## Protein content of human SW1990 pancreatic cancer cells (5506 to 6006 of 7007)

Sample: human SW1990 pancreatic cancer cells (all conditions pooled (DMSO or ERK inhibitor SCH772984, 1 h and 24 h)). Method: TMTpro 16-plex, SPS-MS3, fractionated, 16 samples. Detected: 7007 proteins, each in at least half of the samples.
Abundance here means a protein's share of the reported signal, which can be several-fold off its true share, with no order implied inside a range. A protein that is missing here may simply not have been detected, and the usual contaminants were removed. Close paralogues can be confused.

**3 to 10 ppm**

| gene name | protein name |
| --- | --- |
| AASS | Alpha-aminoadipic semialdehyde synthase, mitochondrial |
| ABCC5 | ATP-binding cassette sub-family C member 5 |
| ABCD4 | Lysosomal cobalamin transporter ABCD4 |
| ABL1 | Tyrosine-protein kinase ABL1 |
| ABL2 | Tyrosine-protein kinase ABL2 |
| ABTB2 | Ankyrin repeat and BTB/POZ domain-containing protein 2 |
| ACBD7 | Acyl-CoA-binding domain-containing protein 7 |
| ACOT11 | Acyl-coenzyme A thioesterase 11 |
| ACTR6 | Actin-related protein 6 |
| ADCY9 | Adenylate cyclase type 9 |
| AGAP1 | Arf-GAP with GTPase, ANK repeat and PH domain-containing protein 1 |
| AGFG2 | Arf-GAP domain and FG repeat-containing protein 2 |
| AGO3 | Protein argonaute-3 |
| AIG1 | Androgen-induced gene 1 protein |
| AK6 | Adenylate kinase isoenzyme 6 |
| AKAP17A | A-kinase anchor protein 17A |
| ALG11 | GDP-Man:Man(3)GlcNAc(2)-PP-Dol alpha-1,2-mannosyltransferase |
| ALKBH8 | tRNA (carboxymethyluridine(34)-5-O)-methyltransferase ALKBH8 |
| AMBRA1 | Activating molecule in BECN1-regulated autophagy protein 1 |
| ANAPC10 | Anaphase-promoting complex subunit 10 |
| ANKRD1 | Ankyrin repeat domain-containing protein 1 |
| ANKRD11 | Ankyrin repeat domain-containing protein 11 |
| ANKRD16 | Ankyrin repeat domain-containing protein 16 |
| ANKRD44 | Serine/threonine-protein phosphatase 6 regulatory ankyrin repeat subunit B |
| ANKRD54 | Ankyrin repeat domain-containing protein 54 |
| AP3B2 | AP-3 complex subunit beta-2 |
| AP4S1 | AP-4 complex subunit sigma-1 |
| APPBP2 | Amyloid protein-binding protein 2 |
| ARB2A | Cotranscriptional regulator ARB2A |
| ARFRP1 | ADP-ribosylation factor-related protein 1 |
| ARHGEF6 | Rho guanine nucleotide exchange factor 6 |
| ARMC9 | LisH domain-containing protein ARMC9 |
| ARPIN | Arpin |
| ASNSD1 | Asparagine synthetase domain-containing protein 1 |
| ATG2A | Autophagy-related protein 2 homolog A |
| ATL1 | Atlastin-1 |
| ATP11B | Phospholipid-transporting ATPase IF |
| ATPAF2 | ATP synthase mitochondrial F1 complex assembly factor 2 |
| ATRN | Attractin |
| BANP | Protein BANP |
| BCL2L12 | Bcl-2-like protein 12 |
| BCL3 | B-cell lymphoma 3 protein |
| BCL7C | B-cell CLL/lymphoma 7 protein family member C |
| BIN3 | Bridging integrator 3 |
| BIRC2 | Baculoviral IAP repeat-containing protein 2 |
| BLOC1S2 | Biogenesis of lysosome-related organelles complex 1 subunit 2 |
| BLOC1S5 | Biogenesis of lysosome-related organelles complex 1 subunit 5 |
| BLTP2 | Bridge-like lipid transfer protein family member 2 |
| BMPR2 | Bone morphogenetic protein receptor type-2 |
| BPGM | Bisphosphoglycerate mutase |
| BRAF | Serine/threonine-protein kinase B-raf |
| BRCA1 | Breast cancer type 1 susceptibility protein |
| BTD | Biotinidase |
| C12orf57 | Protein C10 |
| C1orf50 | Uncharacterized protein C1orf50 |
| C1orf52 | UPF0690 protein C1orf52 |
| C5orf22 | UPF0489 protein C5orf22 |
| CAAP1 | Caspase activity and apoptosis inhibitor 1 |
| CACNA1D | Voltage-dependent L-type calcium channel subunit alpha-1D |
| CAMKK2 | Calcium/calmodulin-dependent protein kinase kinase 2 |
| CARD19 | Caspase recruitment domain-containing protein 19 |
| CARD6 | Caspase recruitment domain-containing protein 6 |
| CARMIL2 | Capping protein, Arp2/3 and myosin-I linker protein 2 |
| CCDC102A | Coiled-coil domain-containing protein 102A |
| CCDC59 | Thyroid transcription factor 1-associated protein 26 |
| CCDC82 | Coiled-coil domain-containing protein 82 |
| CCM2 | Cerebral cavernous malformations 2 protein |
| CCND1 | G1/S-specific cyclin-D1 |
| CD320 | CD320 antigen |
| CDC42EP2 | Cdc42 effector protein 2 |
| CDC6 | Cell division control protein 6 homolog |
| CDCA8 | Borealin |
| CDK5RAP2 | CDK5 regulatory subunit-associated protein 2 |
| CDKN1B | Cyclin-dependent kinase inhibitor 1B |
| CENPC | Centromere protein C |
| CENPH | Centromere protein H |
| CENPU | Centromere protein U |
| CEP57 | Centrosomal protein of 57 kDa |
| CERS2 | Ceramide synthase 2 |
| CETN3 | Centrin-3 |
| CHAC2 | Glutathione-specific gamma-glutamylcyclotransferase 2 |
| CHMP3 | Charged multivesicular body protein 3 |
| CHMP6 | Charged multivesicular body protein 6 |
| CHPF2 | Chondroitin sulfate glucuronyltransferase |
| CIC | Protein capicua homolog |
| CKAP2L | Cytoskeleton-associated protein 2-like |
| CLGN | Calmegin |
| CLK2 | Dual specificity protein kinase CLK2 |
| CNOT6L | CCR4-NOT transcription complex subunit 6-like |
| COL12A1 | Collagen alpha-1(XII) chain |
| COL6A2 | Collagen alpha-2(VI) chain |
| COMMD2 | COMM domain-containing protein 2 |
| COMMD7 | COMM domain-containing protein 7 |
| COMMD8 | COMM domain-containing protein 8 |
| COMMD9 | COMM domain-containing protein 9 |
| COX14 | Cytochrome c oxidase assembly protein COX14 |
| CPNE8 | Copine-8 |
| CXCL5 | C-X-C motif chemokine 5 |
| CXorf38 | Uncharacterized protein CXorf38 |
| DCP2 | m7GpppN-mRNA hydrolase |
| DCUN1D4 | DCN1-like protein 4 |
| DERL2 | Derlin-2 |
| DERPC | Decreased expression in renal and prostate cancer protein |
| DGCR8 | Microprocessor complex subunit DGCR8 |
| DHRSX | Polyprenol dehydrogenase |
| DHX34 | Probable ATP-dependent RNA helicase DHX34 |
| DHX40 | Probable ATP-dependent RNA helicase DHX40 |
| DHX58 | ATP-dependent RNA helicase DHX58 |
| DKK1 | Dickkopf-related protein 1 |
| DMAC1 | Distal membrane-arm assembly complex protein 1 |
| DMAC2 | Distal membrane-arm assembly complex protein 2 |
| DMXL2 | DmX-like protein 2 |
| DNAJC16 | DnaJ homolog subfamily C member 16 |
| DNAL1 | Dynein axonemal light chain 1 |
| DNASE1L1 | Deoxyribonuclease-1-like 1 |
| DOP1B | Protein DOP1B |
| DPH2 | 2-(3-amino-3-carboxypropyl)histidine synthase subunit 2 |
| DPH5 | Diphthine methyl ester synthase |
| DTL | Denticleless protein homolog |
| DTX3 | Probable E3 ubiquitin-protein ligase DTX3 |
| DXO | Decapping and exoribonuclease protein |
| DYRK1A | Dual specificity tyrosine-phosphorylation-regulated kinase 1A |
| ECSCR | Endothelial cell-specific chemotaxis regulator |
| EDRF1 | Erythroid differentiation-related factor 1 |
| EEF1AKMT1 | EEF1A lysine methyltransferase 1 |
| EEF1AKMT2 | EEF1A lysine methyltransferase 2 |
| EPHB6 | Ephrin type-B receptor 6 |
| ERF | ETS domain-containing transcription factor ERF |
| ERG28 | Ergosterol biosynthetic protein 28 homolog |
| ESCO2 | N-acetyltransferase ESCO2 |
| ESPN | Espin |
| ETS1 | Protein C-ets-1 |
| ETV6 | Transcription factor ETV6 |
| EXT2 | Exostosin-2 |
| FAIM | Fas apoptotic inhibitory molecule 1 |
| FAM120C | Constitutive coactivator of PPAR-gamma-like protein 2 |
| FAM98C | Protein FAM98C |
| FBRS | Probable fibrosin-1 |
| FBRSL1 | Fibrosin-1-like protein |
| FBXL12 | F-box/LRR-repeat protein 12 |
| FBXL17 | F-box/LRR-repeat protein 17 |
| FBXO30 | F-box only protein 30 |
| FCF1 | rRNA-processing protein FCF1 homolog |
| FCHSD1 | F-BAR and double SH3 domains protein 1 |
| FERRY3 | Ferry endosomal RAB5 effector complex subunit 3 |
| FGF1 | Fibroblast growth factor 1 |
| FGFR1OP2 | FGFR1 oncogene partner 2 |
| FOXC1 | Forkhead box protein C1 |
| FOXJ3 | Forkhead box protein J3 |
| FRMD5 | FERM domain-containing protein 5 |
| FRMD6 | FERM domain-containing protein 6 |
| FXN | Frataxin, mitochondrial |
| GABARAP | Gamma-aminobutyric acid receptor-associated protein |
| GALT | Galactose-1-phosphate uridylyltransferase |
| GAS2L1 | GAS2-like protein 1 |
| GATB | Glutamyl-tRNA(Gln) amidotransferase subunit B, mitochondrial |
| GBP4 | Guanylate-binding protein 4 |
| GEMIN8 | Gem-associated protein 8 |
| GGT7 | Glutathione hydrolase 7 |
| GHDC | GH3 domain-containing protein |
| GLI2/GLI1 | Zinc finger protein GLI2 |
| GNAI1 | Guanine nucleotide-binding protein G(i) subunit alpha-1 |
| GORAB | RAB6-interacting golgin |
| GPR39 | G-protein coupled receptor 39 |
| GRB7 | Growth factor receptor-bound protein 7 |
| GRPEL2 | GrpE protein homolog 2, mitochondrial |
| GTF2A2 | Transcription initiation factor IIA subunit 2 |
| GTPBP3 | 5-taurinomethyluridine-[tRNA] synthase subunit GTPB3, mitochondrial |
| HACD1 | Very-long-chain (3R)-3-hydroxyacyl-CoA dehydratase 1 |
| HAL | Histidine ammonia-lyase |
| HAPLN1 | Hyaluronan and proteoglycan link protein 1 |
| HAPLN3 | Hyaluronan and proteoglycan link protein 3 |
| HAUS3 | HAUS augmin-like complex subunit 3 |
| HAUS4 | HAUS augmin-like complex subunit 4 |
| HERPUD1 | Homocysteine-responsive endoplasmic reticulum-resident ubiquitin-like domain member 1 protein |
| HID1 | Protein HID1 |
| HJURP | Holliday junction recognition protein |
| HLA-F | HLA class I histocompatibility antigen, alpha chain F |
| HLCS | Biotin--protein ligase |
| HMGCR | 3-hydroxy-3-methylglutaryl-coenzyme A reductase |
| HMGXB4 | HMG domain-containing protein 4 |
| HS2ST1 | Heparan sulfate 2-O-sulfotransferase 1 |
| ICE1 | Little elongation complex subunit 1 |
| IFT140 | Intraflagellar transport protein 140 homolog |
| IFT81 | Intraflagellar transport protein 81 homolog |
| IL1RAP | Interleukin-1 receptor accessory protein |
| ILRUN | Protein ILRUN |
| INPP5A | Inositol polyphosphate-5-phosphatase A |
| INPP5B | Type II inositol 1,4,5-trisphosphate 5-phosphatase |
| INTS10 | Integrator complex subunit 10 |
| IRAK2 | Interleukin-1 receptor-associated kinase-like 2 |
| IRAK4 | Interleukin-1 receptor-associated kinase 4 |
| ISG20L2 | Interferon-stimulated 20 kDa exonuclease-like 2 |
| ITGB2 | Integrin beta-2 |
| KANSL1 | KAT8 regulatory NSL complex subunit 1 |
| KATNB1 | Katanin p80 WD40 repeat-containing subunit B1 |
| KBTBD6 | Kelch repeat and BTB domain-containing protein 6 |
| KCNK1 | Potassium channel subfamily K member 1 |
| KCNN4 | Intermediate conductance calcium-activated potassium channel protein 4 |
| KCT2 | Keratinocyte-associated transmembrane protein 2 |
| KDELR1/KDELR2 | ER lumen protein-retaining receptor 1 |
| KDM2B | Lysine-specific demethylase 2B |
| KDM4A | Lysine-specific demethylase 4A |
| KHDC4 | KH homology domain-containing protein 4 |
| KIAA2013 | Uncharacterized protein KIAA2013 |
| KIF18B | Kinesin-like protein KIF18B |
| KLHL9/KLHL13 | Kelch-like protein 9 |
| KYAT1 | Kynurenine--oxoglutarate transaminase 1 |
| LAMTOR4 | Ragulator complex protein LAMTOR4 |
| LENG9 | Leukocyte receptor cluster member 9 |
| LGALS9C/LGALS9B | Galectin-9C |
| LIN54 | Protein lin-54 homolog |
| LIX1L | LIX1-like protein |
| LONP2 | Lon protease homolog 2, peroxisomal |
| LPAR1 | Lysophosphatidic acid receptor 1 |
| LPCAT4 | Lysophospholipid acyltransferase LPCAT4 |
| LPXN | Leupaxin |
| LRIF1 | Ligand-dependent nuclear receptor-interacting factor 1 |
| LRRC20 | Leucine-rich repeat-containing protein 20 |
| LSM1 | U6 snRNA-associated Sm-like protein LSm1 |
| LSM7 | U6 snRNA-associated Sm-like protein LSm7 |
| LTBR | Tumor necrosis factor receptor superfamily member 3 |
| LYSMD2 | LysM and putative peptidoglycan-binding domain-containing protein 2 |
| LZTS2 | Leucine zipper putative tumor suppressor 2 |
| MALSU1 | Mitochondrial assembly of ribosomal large subunit protein 1 |
| MAML1 | Mastermind-like protein 1 |
| MAML2 | Mastermind-like protein 2 |
| MAP2K6 | Dual specificity mitogen-activated protein kinase kinase 6 |
| MAP3K11 | Mitogen-activated protein kinase kinase kinase 11 |
| MAPK7 | Mitogen-activated protein kinase 7 |
| MAPK8 | Mitogen-activated protein kinase 8 |
| MAST4 | Microtubule-associated serine/threonine-protein kinase 4 |
| MBD2 | Methyl-CpG-binding domain protein 2 |
| MECOM | Histone-lysine N-methyltransferase MECOM |
| MED20 | Mediator of RNA polymerase II transcription subunit 20 |
| MED27 | Mediator of RNA polymerase II transcription subunit 27 |
| MED30 | Mediator of RNA polymerase II transcription subunit 30 |
| MGAT5 | Alpha-1,6-mannosylglycoprotein 6-beta-N-acetylglucosaminyltransferase A |
| MGRN1 | E3 ubiquitin-protein ligase MGRN1 |
| MINDY3 | Ubiquitin carboxyl-terminal hydrolase MINDY-3 |
| MKRN1 | E3 ubiquitin-protein ligase makorin-1 |
| MOB3A | MOB kinase activator 3A |
| MRPL18 | Large ribosomal subunit protein uL18m |
| MRPL23 | Large ribosomal subunit protein uL23m |
| MRPL54 | Large ribosomal subunit protein mL54 |
| MRPL55 | Large ribosomal subunit protein mL55 |
| MRPS14 | Small ribosomal subunit protein uS14m |
| MRPS18C | Small ribosomal subunit protein bS18m |
| MRS2 | Magnesium transporter MRS2 homolog, mitochondrial |
| MSRB2 | Methionine-R-sulfoxide reductase B2, mitochondrial |
| MT-CYB | Cytochrome b |
| MTARC1 | Mitochondrial amidoxime-reducing component 1 |
| MTFMT | Methionyl-tRNA formyltransferase, mitochondrial |
| MTFP1 | Mitochondrial fission process protein 1 |
| MTFR1 | Mitochondrial fission regulator 1 |
| MTRES1 | Mitochondrial transcription rescue factor 1 |
| MTRR | Methionine synthase reductase |
| MTSS2 | Protein MTSS 2 |
| MUC20 | Mucin-20 |
| MUL1 | Mitochondrial ubiquitin ligase activator of NFKB 1 |
| MYO5B | Unconventional myosin-Vb |
| MYO5C | Unconventional myosin-Vc |
| MYORG | Myogenesis-regulating glycosidase |
| MZT2B | Mitotic-spindle organizing protein 2B |
| NAA16 | N-alpha-acetyltransferase 16, NatA auxiliary subunit |
| NAF1 | H/ACA ribonucleoprotein complex non-core subunit NAF1 |
| NAT14 | Probable N-acetyltransferase 14 |
| NAV1 | Neuron navigator 1 |
| NCKAP5L | Nck-associated protein 5-like |
| NDOR1 | NADPH-dependent diflavin oxidoreductase 1 |
| NDUFB7 | NADH dehydrogenase [ubiquinone] 1 beta subcomplex subunit 7 |
| NDUFV3 | NADH dehydrogenase [ubiquinone] flavoprotein 3, mitochondrial |
| NEBL | Nebulette |
| NECTIN3 | Nectin-3 |
| NEK6 | Serine/threonine-protein kinase Nek6 |
| NEU1 | Sialidase-1 |
| NEURL4 | Neuralized-like protein 4 |
| NFKBIE | NF-kappa-B inhibitor epsilon |
| NIPA2 | Magnesium transporter NIPA2 |
| NISCH | Nischarin |
| NKAP | NF-kappa-B-activating protein |
| NME3 | Nucleoside diphosphate kinase 3 |
| NOL3 | Nucleolar protein 3 |
| NOTCH1 | Neurogenic locus notch homolog protein 1 |
| NOVA2 | RNA-binding protein Nova-2 |
| NRGN | Neurogranin |
| NRIP1 | Nuclear receptor-interacting protein 1 |
| NSMCE1 | Non-structural maintenance of chromosomes element 1 homolog |
| NSMCE2 | E3 SUMO-protein ligase NSE2 |
| NTN4 | Netrin-4 |
| NUDT4 | Diphosphoinositol polyphosphate phosphohydrolase 2 |
| ORC1 | Origin recognition complex subunit 1 |
| OTUD5 | OTU domain-containing protein 5 |
| P4HTM | Transmembrane prolyl 4-hydroxylase |
| PABIR2 | PABIR family member 2 |
| PARP2 | Poly [ADP-ribose] polymerase 2 |
| PAXIP1 | PAX-interacting protein 1 |
| PBX2 | Pre-B-cell leukemia transcription factor 2 |
| PCTP | Phosphatidylcholine transfer protein |
| PDCD2L | Programmed cell death protein 2-like |
| PDCL | Phosducin-like protein |
| PDXP | Chronophin |
| PEF1 | Peflin |
| PHKG2 | Phosphorylase b kinase gamma catalytic chain, liver/testis isoform |
| PHYKPL | 5-phosphohydroxy-L-lysine phospho-lyase |
| PIEZO1 | Piezo-type mechanosensitive ion channel component 1 |
| PIK3CB | Phosphatidylinositol 4,5-bisphosphate 3-kinase catalytic subunit beta isoform |
| PISD | Phosphatidylserine decarboxylase proenzyme, mitochondrial |
| PLA2G15 | Lysosomal phospholipase A and acyltransferase |
| PLAAT3 | Phospholipase A and acyltransferase 3 |
| POGK | Pogo transposable element with KRAB domain |
| POLR2K | DNA-directed RNA polymerases I, II, and III subunit RPABC4 |
| POLR2M | DNA-directed RNA polymerase II subunit GRINL1A |
| POLR3D | DNA-directed RNA polymerase III subunit RPC4 |
| POLR3K | DNA-directed RNA polymerase III subunit RPC10 |
| POMK | Protein O-mannose kinase |
| PORCN | Protein-serine O-palmitoleoyltransferase porcupine |
| PPP2R2D | Serine/threonine-protein phosphatase 2A 55 kDa regulatory subunit B delta isoform |
| PPT2 | Lysosomal thioesterase PPT2 |
| PRG4 | Proteoglycan 4 |
| PRKACB | cAMP-dependent protein kinase catalytic subunit beta |
| PRKAG2 | 5'-AMP-activated protein kinase subunit gamma-2 |
| PRKCE/PRKCH | Protein kinase C epsilon type |
| PRMT9 | Protein arginine N-methyltransferase 9 |
| PRSS1 | Serine protease 1 |
| PRSS8 | Prostasin |
| PRUNE1 | Exopolyphosphatase PRUNE1 |
| PTCD1 | Pentatricopeptide repeat-containing protein 1, mitochondrial |
| PTTG1 | Securin |
| PUS10 | tRNA pseudouridine synthase Pus10 |
| PWWP2A | PWWP domain-containing protein 2A |
| RAB4B | Ras-related protein Rab-4B |
| RBBP8 | DNA endonuclease RBBP8 |
| RBIS | Ribosomal biogenesis factor |
| RBM24/RBM38 | RNA-binding protein 24 |
| RBM45 | RNA-binding protein 45 |
| RBPMS | RNA-binding protein with multiple splicing |
| RECQL4 | ATP-dependent DNA helicase Q4 |
| REST | RE1-silencing transcription factor |
| RFK | Riboflavin kinase |
| RGPD5/RGPD8 | RANBP2-like and GRIP domain-containing protein 5/6 |
| RHOB | Rho-related GTP-binding protein RhoB |
| RHOC | Rho-related GTP-binding protein RhoC |
| RIN2 | Ras and Rab interactor 2 |
| RIOK2 | Serine/threonine-protein kinase RIO2 |
| RIPK3 | Receptor-interacting serine/threonine-protein kinase 3 |
| RNF123 | E3 ubiquitin-protein ligase RNF123 |
| RNF187 | E3 ubiquitin-protein ligase RNF187 |
| RNF41 | E3 ubiquitin-protein ligase NRDP1 |
| ROGDI | Protein rogdi homolog |
| RPF1 | Ribosome production factor 1 |
| RPS19BP1 | Active regulator of SIRT1 |
| RPS6KB2 | Ribosomal protein S6 kinase beta-2 |
| RREB1 | Ras-responsive element-binding protein 1 |
| RTN4IP1 | NAD(P)H oxidoreductase RTN4IP1, mitochondrial |
| RUSC1 | AP-4 complex accessory subunit RUSC1 |
| S100A9 | Protein S100-A9 |
| SAMD4A | Protein Smaug homolog 1 |
| SCHIP1/IQCJ-SCHIP1 | Schwannomin-interacting protein 1 |
| SCRN3 | Secernin-3 |
| SDR39U1 | Epimerase family protein SDR39U1 |
| SELENOM | Selenoprotein M |
| SELENOS | Selenoprotein S |
| SEMA7A | Semaphorin-7A |
| SENP1 | Sentrin-specific protease 1 |
| SEPHS2 | Selenide, water dikinase 2 |
| SETD1A | Histone-lysine N-methyltransferase SETD1A |
| SEZ6L2 | Seizure 6-like protein 2 |
| SH2D3A | SH2 domain-containing protein 3A |
| SH3BP5L | SH3 domain-binding protein 5-like |
| SH3YL1 | SH3 domain-containing YSC84-like protein 1 |
| SIX4 | Homeobox protein SIX4 |
| SLC23A2 | Solute carrier family 23 member 2 |
| SLC25A29 | Mitochondrial basic amino acids transporter |
| SLC25A46 | Mitochondrial outer membrane protein SLC25A46 |
| SLC35A1 | CMP-sialic acid transporter |
| SLC44A2 | Choline transporter-like protein 2 |
| SLC4A2 | Anion exchange protein 2 |
| SMAP2 | Stromal membrane-associated protein 2 |
| SMPD2 | Sphingomyelin phosphodiesterase 2 |
| SNAPC4 | snRNA-activating protein complex subunit 4 |
| SNAPIN | SNARE-associated protein Snapin |
| SNCB | Beta-synuclein |
| SNX18 | Sorting nexin-18 |
| SP2 | Transcription factor Sp2 |
| SPAST | Spastin |
| SPIRE1 | Protein spire homolog 1 |
| SRR | Serine racemase |
| STK25 | Serine/threonine-protein kinase 25 |
| STX8 | Syntaxin-8 |
| STYX | Serine/threonine/tyrosine-interacting protein |
| SUPT7L | STAGA complex 65 subunit gamma |
| SYNE3 | Nesprin-3 |
| SYPL1 | Synaptophysin-like protein 1 |
| SYTL4 | Synaptotagmin-like protein 4 |
| TAF3 | Transcription initiation factor TFIID subunit 3 |
| TAF5 | Transcription initiation factor TFIID subunit 5 |
| TANGO6 | Transport and Golgi organization protein 6 homolog |
| TAOK2 | Serine/threonine-protein kinase TAO2 |
| TBC1D8 | TBC1 domain family member 8 |
| TCEA2 | Transcription elongation factor A protein 2 |
| TEPSIN | AP-4 complex accessory subunit Tepsin |
| TFE3 | Transcription factor E3 |
| TFPT | TCF3 fusion partner |
| TGFA | Protransforming growth factor alpha |
| TGFB2 | Transforming growth factor beta-2 proprotein |
| TIMM10B | Mitochondrial import inner membrane translocase subunit Tim10 B |
| TIMP1 | Metalloproteinase inhibitor 1 |
| TINF2 | TERF1-interacting nuclear factor 2 |
| TIPIN | TIMELESS-interacting protein |
| TLCD1 | TLC domain-containing protein 1 |
| TMBIM1 | Protein lifeguard 3 |
| TMCC3 | Transmembrane and coiled-coil domain protein 3 |
| TMEM128 | Transmembrane protein 128 |
| TMEM161B | Transmembrane protein 161B |
| TMEM192 | Transmembrane protein 192 |
| TMEM201 | Transmembrane protein 201 |
| TMEM248 | Transmembrane protein 248 |
| TMEM259 | Membralin |
| TMUB1 | Transmembrane and ubiquitin-like domain-containing protein 1 |
| TMX4 | Thioredoxin-related transmembrane protein 4 |
| TNFAIP3 | Tumor necrosis factor alpha-induced protein 3 |
| TNFRSF10B | Tumor necrosis factor receptor superfamily member 10B |
| TNFRSF1A | Tumor necrosis factor receptor superfamily member 1A |
| TNFRSF6B | Tumor necrosis factor receptor superfamily member 6B |
| TOMM7 | Mitochondrial import receptor subunit TOM7 homolog |
| TOR3A | Torsin-3A |
| TOX2 | TOX high mobility group box family member 2 |
| TPRKB | EKC/KEOPS complex subunit TPRKB |
| TRAF3IP1 | TRAF3-interacting protein 1 |
| TRAPPC10 | Trafficking protein particle complex subunit 10 |
| TRERF1 | Transcriptional-regulating factor 1 |
| TRMT11 | tRNA (guanine(10)-N(2))-methyltransferase TRMT11 |
| TRMT13 | tRNA:m(4)X modification enzyme TRM13 homolog |
| TRNAU1AP | tRNA selenocysteine 1-associated protein 1 |
| TRPC4AP | Short transient receptor potential channel 4-associated protein |
| TSTD1 | Thiosulfate:glutathione sulfurtransferase |
| TTC33 | Tetratricopeptide repeat protein 33 |
| TUBGCP4 | Gamma-tubulin complex component 4 |
| TXNDC11 | Thioredoxin domain-containing protein 11 |
| TYK2 | Non-receptor tyrosine-protein kinase TYK2 |
| TYW1/TYW1B | S-adenosyl-L-methionine-dependent tRNA 4-demethylwyosine synthase TYW1 |
| UBAC1 | Ubiquitin-associated domain-containing protein 1 |
| UBAP1 | Ubiquitin-associated protein 1 |
| UBE2R2 | Ubiquitin-conjugating enzyme E2 R2 |
| UBL7 | Ubiquitin-like protein 7 |
| UBP1 | Upstream-binding protein 1 |
| UCKL1 | Uridine-cytidine kinase-like 1 |
| UNC13B | Protein unc-13 homolog B |
| URGCP | Up-regulator of cell proliferation |
| USF1 | Upstream stimulatory factor 1 |
| USP13 | Ubiquitin carboxyl-terminal hydrolase 13 |
| USP19 | Ubiquitin carboxyl-terminal hydrolase 19 |
| USP33 | Ubiquitin carboxyl-terminal hydrolase 33 |
| USP40 | Ubiquitin carboxyl-terminal hydrolase 40 |
| USP46 | Ubiquitin carboxyl-terminal hydrolase 46 |
| VAMP4 | Vesicle-associated membrane protein 4 |
| VANGL1 | Vang-like protein 1 |
| VRK3 | Serine/threonine-protein kinase VRK3 |
| VSNL1 | Visinin-like protein 1 |
| WDR59 | GATOR2 complex protein WDR59 |
| WDR83 | WD repeat domain-containing protein 83 |
| WDR87 | WD repeat-containing protein 87 |
| WDR91 | WD repeat-containing protein 91 |
| WDSUB1 | WD repeat, SAM and U-box domain-containing protein 1 |
| WIPF1 | WAS/WASL-interacting protein family member 1 |
| WRAP53 | Telomerase Cajal body protein 1 |
| WRAP73 | WD repeat-containing protein WRAP73 |
| WRN | Bifunctional 3'-5' exonuclease/ATP-dependent helicase WRN |
| WWP2 | NEDD4-like E3 ubiquitin-protein ligase WWP2 |
| XPR1 | Solute carrier family 53 member 1 |
| YAE1 | Protein YAE1 homolog |
| YEATS2 | YEATS domain-containing protein 2 |
| YEATS4 | YEATS domain-containing protein 4 |
| YIF1A | Protein YIF1A |
| YOD1 | Ubiquitin thioesterase OTU1 |
| ZBTB1 | Zinc finger and BTB domain-containing protein 1 |
| ZBTB7A | Zinc finger and BTB domain-containing protein 7A |
| ZC2HC1A | Zinc finger C2HC domain-containing protein 1A |
| ZFHX3 | Zinc finger homeobox protein 3 |
| ZFP64 | Zinc finger protein 64 |
| ZKSCAN1 | Zinc finger protein with KRAB and SCAN domains 1 |
| ZNF280D | Zinc finger protein 280D |
| ZNF316 | Zinc finger protein 316 |
| ZNF384 | Zinc finger protein 384 |
| ZNF414 | Zinc finger protein 414 |
| ZNF574 | Zinc finger protein 574 |
| ZNF579 | Zinc finger protein 579 |
| ZNF654 | Zinc finger protein 654 |
| ZNF655 | Zinc finger protein 655 |
| ZNF787 | Zinc finger protein 787 |
| ZNF800 | Zinc finger protein 800 |
| ZNHIT3 | Zinc finger HIT domain-containing protein 3 |
| ZYG11B | Protein zyg-11 homolog B |

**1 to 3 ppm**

| gene | description |
| --- | --- |
| A2ML1 | Alpha-2-macroglobulin-like protein 1 |
| CENPN | Centromere protein N |
| CEP76 | Centrosomal protein of 76 kDa |
| NUDT14 | Uridine diphosphate glucose pyrophosphatase NUDT14 |
| RNF185 | E3 ubiquitin-protein ligase RNF185 |
| SPG11 | Spatacsin |
| WDR47 | WD repeat-containing protein 47 |